== Gallus gallus MAPRE2 Microtubule-associated protein RP/EB family member 2 [Q5ZKK1] ==

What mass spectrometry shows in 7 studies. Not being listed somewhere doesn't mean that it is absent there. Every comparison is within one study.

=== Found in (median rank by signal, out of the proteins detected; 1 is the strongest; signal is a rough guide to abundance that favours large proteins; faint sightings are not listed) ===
  chondrogenic micromass culture | #1100 of 5900 (1 study)
  bursa of Fabricius (Gallus gallus with Reticuloendotheliosis virus) | #1100 of 5600 (1 study)
  midbrain | #1200 of 5800 (1 study)
  embryonic fibroblasts | #940 of 2300 (1 study)
  breast muscle | #870 of 1300 (1 study)
  DT40 cells | #2200 of 6100 (1 study)
  liver | #3500 of 5300 (1 study)

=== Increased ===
  day 15 vs day 1 of chondrogenic culture — chondrogenic micromass cultures from chicken embryonic limb bud chondroprogenitor cells — 1.9-fold (n=3)
  day 6 vs day 1 of chondrogenic culture — chondrogenic micromass cultures from chicken embryonic limb bud chondroprogenitor cells — 1.6-fold (n=3)